# At3g24180, Non-lysosomal glucosylceramidase in Arabidopsis thaliana

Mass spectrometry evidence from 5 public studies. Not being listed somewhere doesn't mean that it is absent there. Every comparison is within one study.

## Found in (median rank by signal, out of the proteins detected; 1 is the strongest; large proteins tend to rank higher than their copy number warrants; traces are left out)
- seed; no. 2500 of 7800 (1 study)
- root; no. 4100 of 7100 (2 studies, 3600 to 4600)

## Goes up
- seedlings of Arabidopsis thaliana Col-0 | 150 mM NaCl for 2 days vs untreated, in Col-0 | 2.2-fold (n=3)

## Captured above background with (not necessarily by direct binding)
- streptavidin pull-downs from roots of Arabidopsis thaliana seedlings fed biotin | CASP1-TurboID vs cytosolic TurboID | quantified only in CASP1-TurboID (n=3)